# Proteins in formalin-fixed paraffin-embedded human pancreas tissue (1 to 498 of 1993)

A thin section of formalin-fixed, paraffin-embedded human pancreas from a surgical resection was digested with trypsin directly on the slide. The released peptides were analysed by liquid chromatography–tandem mass spectrometry. The section was taken from the same block used for MALDI imaging, so the peptide identities can be matched to the signals seen in the images. Exocrine acinar cells make up most of the pancreas and secrete digestive enzymes through a very extensive endoplasmic reticulum.

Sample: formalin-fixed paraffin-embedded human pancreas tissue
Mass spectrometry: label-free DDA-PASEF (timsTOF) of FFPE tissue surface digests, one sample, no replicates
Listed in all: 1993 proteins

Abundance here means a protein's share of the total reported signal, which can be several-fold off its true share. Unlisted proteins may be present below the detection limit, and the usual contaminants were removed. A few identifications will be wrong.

1. COL1A1; 7.6%
2. HBA1; 3.1%
3. COL1A2; 2.9%
4. HSPA5; 2.9%
5. RRBP1; 2.6%
6. H4C1; 2.4%
7. P4HB; 2.3%
8. CANX; 1.7%
9. ALB; 1.2%
10. PDIA3; 1.2%
11. CEL; 0.97%
12. H1-2; 0.89%
13. KRT8; 0.88%
14. H1-4; 0.86%
15. PRSS2; 0.84%
16. HSP90B1; 0.82%
17. KRT18; 0.81%
18. RPL13; 0.79%
19. VIM; 0.77%
20. GAPDH; 0.75%
21. EEF1A1; 0.73%
22. KRT7; 0.7%
23. HNRNPA2B1; 0.7%
24. PDIA4; 0.68%
25. CCT2; 0.67%
26. COL3A1; 0.66%
27. HBB; 0.65%
28. RPL4; 0.64%
29. PDIA2; 0.6%
30. RPL8; 0.59%
31. PRSS1; 0.58%
32. FAU; 0.57%
33. RPS19; 0.55%
34. PNLIP; 0.54%
35. PDIA6; 0.54%
36. CPA1; 0.5%
37. LMNA; 0.5%
38. RPL21; 0.5%
39. COL6A3; 0.5%
40. RPL27; 0.48%
41. TKT; 0.45%
42. RPL7; 0.45%
43. ALDH1A1; 0.45%
44. PPIB; 0.44%
45. RPL31; 0.43%
46. RPL27A; 0.42%
47. RPL6; 0.4%
48. HSPA8; 0.39%
49. RPL23A; 0.39%
50. HNRNPM; 0.38%
51. PPIA; 0.36%
52. RPL3; 0.36%
53. RPL7A; 0.36%
54. GP2; 0.35%
55. RPL19; 0.33%
56. RPS14; 0.32%
57. GATM; 0.32%
58. ANXA4; 0.31%
59. HYOU1; 0.29%
60. RPS16; 0.29%
61. RPS25; 0.28%
62. SPTAN1; 0.27%
63. ANXA2; 0.26%
64. RPL29; 0.26%
65. RPL17; 0.25%
66. RPS8; 0.25%
67. HNRNPK; 0.25%
68. TPST2; 0.25%
69. UBC; 0.25%
70. AHNAK; 0.25%
71. COL4A2; 0.24%
72. RPL26; 0.24%
73. RPL26L1; 0.24%
74. RPS18; 0.24%
75. RPL5; 0.24%
76. RPS3; 0.24%
77. HNRNPU; 0.24%
78. RPS6; 0.24%
79. GSTP1; 0.23%
80. H1-0; 0.22%
81. CPB1; 0.22%
82. HSPB1; 0.22%
83. RPL35A; 0.22%
84. DCN; 0.21%
85. RPL18; 0.21%
86. RPL36; 0.21%
87. RPL24; 0.21%
88. RPL13A; 0.21%
89. ANXA5; 0.2%
90. EEF2; 0.2%
91. SND1; 0.2%
92. RPL13AP3; 0.2%
93. RPS28; 0.2%
94. HDLBP; 0.19%
95. IGHG1; 0.18%
96. ANXA2P2; 0.18%
97. MYH9; 0.18%
98. RPN1; 0.18%
99. NACA; 0.18%
100. RPS13; 0.18%
101. AMY2A; 0.18%
102. FLNA; 0.18%
103. RPL10; 0.17%
104. RPLP2; 0.17%
105. RPL10A; 0.17%
106. NCL; 0.17%
107. COL2A1; 0.17%
108. RPS2; 0.16%
109. COL6A1; 0.16%
110. TF; 0.15%
111. HNRNPA3; 0.15%
112. SFPQ; 0.15%
113. ALDOA; 0.15%
114. APOA1; 0.15%
115. RPS10; 0.15%
116. RPSA; 0.15%
117. CELA2A; 0.15%
118. RPS10P5; 0.14%
119. ENO1; 0.14%
120. NONO; 0.14%
121. RPL11; 0.14%
122. HNRNPA1; 0.14%
123. RPL32; 0.14%
124. YWHAE; 0.14%
125. H1-5; 0.14%
126. COL6A2; 0.14%
127. VCL; 0.14%
128. RPS11; 0.13%
129. CALR; 0.13%
130. ERP29; 0.13%
131. TPI1; 0.13%
132. SPTBN1; 0.13%
133. RPL15; 0.13%
134. SERPINB1; 0.13%
135. EEF1G; 0.13%
136. CPA2; 0.12%
137. PEBP1; 0.12%
138. LDHB; 0.12%
139. HMGB1; 0.12%
140. CNDP2; 0.12%
141. RPL28; 0.12%
142. CKAP4; 0.12%
143. MATR3; 0.12%
144. HP1BP3; 0.12%
145. LRRC59; 0.12%
146. RPL37A; 0.11%
147. XRCC6; 0.11%
148. PNLIPRP2; 0.11%
149. RPS21; 0.11%
150. FKBP3; 0.11%
151. VCP; 0.11%
152. EEF1D; 0.11%
153. PKM; 0.11%
154. RPL10L; 0.11%
155. ACTN4; 0.11%
156. RPSA2; 0.1%
157. MIF; 0.1%
158. SRSF2; 0.1%
159. PHGDH; 0.1%
160. KHSRP; 0.1%
161. RPL22; 0.1%
162. MACROH2A1; 0.1%
163. DPEP1; 0.1%
164. FLNB; 0.1%
165. PGK1; 0.1%
166. LAMA5; 0.099%
167. RPL18A; 0.099%
168. HSPA1B; 0.098%
169. CNN1; 0.096%
170. ILF3; 0.095%
171. PFN1; 0.094%
172. RPS15; 0.093%
173. CTRL; 0.092%
174. PRDX4; 0.092%
175. RPL39; 0.092%
176. ATP5F1A; 0.092%
177. TAGLN2; 0.091%
178. PARP1; 0.091%
179. RPL23; 0.09%
180. RPS9; 0.09%
181. RPS24; 0.09%
182. GANAB; 0.089%
183. ATP1A1; 0.088%
184. CFL1; 0.088%
185. DDX17; 0.087%
186. HNRNPD; 0.086%
187. HSP90AA1; 0.085%
188. RPS26; 0.085%
189. RPS3A; 0.084%
190. RPS26P11; 0.083%
191. RPL35; 0.082%
192. HSP90AB1; 0.082%
193. HNRNPC; 0.081%
194. PABPC4; 0.079%
195. MDH2; 0.079%
196. EIF4H; 0.078%
197. SERBP1; 0.078%
198. NUMA1; 0.076%
199. LASP1; 0.076%
200. LMNB2; 0.075%
201. PLEC; 0.075%
202. SRSF1; 0.075%
203. AKR1A1; 0.074%
204. CELA3A; 0.074%
205. LUM; 0.074%
206. BGN; 0.073%
207. HCFC1; 0.072%
208. HSPE1; 0.072%
209. ARHGDIA; 0.069%
210. MSN; 0.068%
211. PGLYRP2; 0.068%
212. EPHX1; 0.068%
213. PRKCSH; 0.067%
214. TNS1; 0.067%
215. CA1; 0.066%
216. HNRNPL; 0.066%
217. RPS5; 0.065%
218. NID1; 0.065%
219. HSPD1; 0.063%
220. GPI; 0.062%
221. PRDX1; 0.062%
222. PRELP; 0.062%
223. UBA1; 0.061%
224. CTSD; 0.061%
225. EDF1; 0.061%
226. SRPRB; 0.06%
227. PABPC1; 0.06%
228. CA2; 0.06%
229. PA2G4; 0.059%
230. SERPINA1; 0.059%
231. DDOST; 0.059%
232. RPS20; 0.059%
233. VARS1; 0.059%
234. LAMC1; 0.058%
235. DDAH1; 0.058%
236. PARK7; 0.057%
237. SRSF3; 0.057%
238. CTRB2; 0.057%
239. EZR; 0.057%
240. RPS7; 0.056%
241. HNRNPR; 0.056%
242. CTRB1; 0.055%
243. MECP2; 0.055%
244. MTDH; 0.055%
245. KLK1; 0.055%
246. GGT1; 0.055%
247. COL18A1; 0.055%
248. CTRC; 0.054%
249. XRCC5; 0.054%
250. IGHA1; 0.054%
251. VAT1; 0.054%
252. LMNB1; 0.054%
253. PDCD4; 0.054%
254. IDH1; 0.054%
255. TLN1; 0.054%
256. RPS15A; 0.053%
257. TPM4; 0.053%
258. GSN; 0.053%
259. MDH1; 0.053%
260. LDHA; 0.053%
261. C3; 0.052%
262. AHCY; 0.052%
263. LMAN1; 0.052%
264. HSPG2; 0.052%
265. GGT2P; 0.052%
266. RBM14; 0.051%
267. ACO1; 0.051%
268. GGT3P; 0.051%
269. BCAP31; 0.051%
270. CYB5A; 0.051%
271. CLU; 0.05%
272. FUBP1; 0.05%
273. RPL9; 0.05%
274. RPS23; 0.049%
275. EHD4; 0.048%
276. YBX1; 0.048%
277. RACK1; 0.048%
278. EWSR1; 0.047%
279. ELAVL1; 0.047%
280. PTBP1; 0.047%
281. OGN; 0.047%
282. KRT19; 0.047%
283. PGAM1; 0.046%
284. DBI; 0.046%
285. HMGB1P1; 0.046%
286. HSPA9; 0.046%
287. H2AZ1; 0.045%
288. NPM1; 0.045%
289. RPN2; 0.045%
290. ANXA6; 0.045%
291. UQCRB; 0.044%
292. SOD1; 0.044%
293. KHDRBS1; 0.044%
294. SNTB1; 0.043%
295. LAMB2; 0.043%
296. CCDC150; 0.043%
297. H1-10; 0.042%
298. RPS17; 0.042%
299. MYH11; 0.042%
300. CSRP1; 0.042%
301. RPLP0; 0.042%
302. TPD52; 0.041%
303. TRIM28; 0.041%
304. FGB; 0.041%
305. PDCD6IP; 0.041%
306. SSR4; 0.041%
307. HSP90AB3P; 0.04%
308. SRP14; 0.04%
309. ANXA1; 0.04%
310. TMEM214; 0.039%
311. STIP1; 0.039%
312. RPL14; 0.039%
313. EIF3CL; 0.038%
314. EIF3C; 0.038%
315. RPL38; 0.038%
316. ACO2; 0.038%
317. FABP5; 0.038%
318. SARNP; 0.038%
319. HMX3; 0.038%
320. TBL2; 0.038%
321. ATP5F1B; 0.037%
322. SRSF7; 0.037%
323. PGAM4; 0.037%
324. EIF5AL1; 0.037%
325. EIF5A; 0.037%
326. CTNND1; 0.037%
327. EEF1B2; 0.037%
328. PRDX5; 0.037%
329. CLTC; 0.037%
330. CAT; 0.037%
331. RPS12; 0.036%
332. UGGT1; 0.036%
333. RPS4X; 0.036%
334. SPCS2; 0.036%
335. SF3B2; 0.035%
336. SELENBP1; 0.035%
337. SORBS2; 0.035%
338. GSTA1; 0.035%
339. RPLP0P6; 0.035%
340. CCAR1; 0.035%
341. SRRM2; 0.034%
342. DHX9; 0.034%
343. RPL34; 0.034%
344. IQGAP1; 0.033%
345. EIF4G1; 0.033%
346. CALM2; 0.033%
347. MOGS; 0.033%
348. CALD1; 0.033%
349. EML4; 0.033%
350. EIF2S3; 0.033%
351. SUB1; 0.033%
352. ERP44; 0.033%
353. RAN; 0.032%
354. EPRS1; 0.032%
355. ERH; 0.032%
356. PRDX2; 0.032%
357. HDGF; 0.032%
358. ALDH9A1; 0.032%
359. YARS1; 0.032%
360. EIF2S3B; 0.032%
361. FBL; 0.031%
362. CTNNB1; 0.031%
363. RPS27; 0.031%
364. NIBAN1; 0.03%
365. PRDX6; 0.03%
366. PGRMC2; 0.03%
367. TUBB; 0.03%
368. GALNT2; 0.03%
369. LAMP1; 0.029%
370. EIF5A2; 0.029%
371. PABPC3; 0.029%
372. MAP4; 0.029%
373. IQGAP2; 0.029%
374. SNRPD2; 0.029%
375. CAVIN1; 0.029%
376. FBP1; 0.028%
377. RTCB; 0.028%
378. RPS27L; 0.028%
379. SRSF9; 0.028%
380. IGKC; 0.028%
381. DAP; 0.028%
382. TAGLN; 0.028%
383. AOC3; 0.028%
384. COL14A1; 0.028%
385. PSAT1; 0.028%
386. AK2; 0.027%
387. PPT1; 0.027%
388. APEX1; 0.027%
389. FKBP2; 0.027%
390. ENPP1; 0.027%
391. XPNPEP1; 0.027%
392. SEC61G; 0.027%
393. ALYREF; 0.027%
394. THRAP3; 0.027%
395. A2M; 0.026%
396. YWHAH; 0.026%
397. ANXA3; 0.026%
398. ANPEP; 0.026%
399. FKBP11; 0.026%
400. TJP1; 0.026%
401. UQCRFS1; 0.026%
402. RAB7A; 0.026%
403. YWHAZ; 0.026%
404. LRRC47; 0.026%
405. TMEM109; 0.026%
406. H3-7; 0.026%
407. ITGB1; 0.025%
408. DNAJB11; 0.025%
409. SNRPA1; 0.025%
410. ALG5; 0.025%
411. TRAM1; 0.025%
412. SRPRA; 0.024%
413. CTNNA1; 0.024%
414. RALY; 0.024%
415. SNRNP70; 0.024%
416. SEC31A; 0.024%
417. ALDH7A1; 0.024%
418. SYNCRIP; 0.024%
419. CPE; 0.024%
420. MYH10; 0.024%
421. WARS1; 0.024%
422. PDAP1; 0.024%
423. TXNDC5; 0.024%
424. UFL1; 0.024%
425. DDX39B; 0.024%
426. MAT2A; 0.024%
427. EIF3A; 0.024%
428. MTHFD1; 0.023%
429. CYCS; 0.023%
430. HMGB2; 0.023%
431. APRT; 0.023%
432. AARS1; 0.023%
433. SEC61B; 0.023%
434. HNRNPA0; 0.023%
435. REEP5; 0.023%
436. CTSG; 0.022%
437. STT3A; 0.022%
438. RNPS1; 0.022%
439. TALDO1; 0.022%
440. NUCB2; 0.022%
441. LAMA2; 0.022%
442. MARCKS; 0.022%
443. MACROH2A2; 0.022%
444. SF3B1; 0.022%
445. SCARB2; 0.022%
446. ESD; 0.021%
447. TBC1D4; 0.021%
448. PDLIM1; 0.021%
449. PRSS3; 0.021%
450. GAA; 0.021%
451. YBX3; 0.021%
452. RPS29; 0.021%
453. SRP72; 0.021%
454. TNKS1BP1; 0.021%
455. TECR; 0.02%
456. SF3A1; 0.02%
457. CCT3; 0.02%
458. HBD; 0.02%
459. LAMB1; 0.02%
460. SPCS1; 0.02%
461. PGM1; 0.02%
462. POTEJ; 0.02%
463. NSF; 0.02%
464. XRN2; 0.02%
465. SERPINB6; 0.02%
466. IMPA2; 0.02%
467. ACLY; 0.02%
468. CST3; 0.019%
469. NSFL1C; 0.019%
470. GSR; 0.019%
471. CELA2B; 0.019%
472. CBR1; 0.019%
473. SLIRP; 0.019%
474. WDR1; 0.019%
475. GOT2; 0.019%
476. ACAT1; 0.019%
477. DHX15; 0.018%
478. DYNC1H1; 0.018%
479. SMC1A; 0.018%
480. PDLIM5; 0.018%
481. AMY2B; 0.018%
482. FKBP1A; 0.018%
483. MANF; 0.018%
484. CTTN; 0.018%
485. PLIN3; 0.018%
486. SCFD1; 0.018%
487. CHMP4B; 0.018%
488. SET; 0.018%
489. AMY1B; 0.018%
490. AMY1C; 0.018%
491. AMY1A; 0.018%
492. SUMF2; 0.017%
493. SEC22B; 0.017%
494. LARP1; 0.017%
495. DECR1; 0.017%
496. SRSF6; 0.017%
497. KCTD14; 0.017%
498. GLUD1; 0.017%

The secretory machinery of acinar cells is prominent: ER chaperones and folding enzymes (BiP, calnexin, endoplasmin, several protein disulfide-isomerases including the pancreas-specific PDIA2) rank near the top. Digestive enzymes such as bile salt-activated lipase, trypsins, pancreatic lipase and carboxypeptidase A1 are also high. Collagens and hemoglobin reflect stroma and residual blood in the resected tissue, and keratins 7, 8 and 18 mark ductal and acinar epithelium.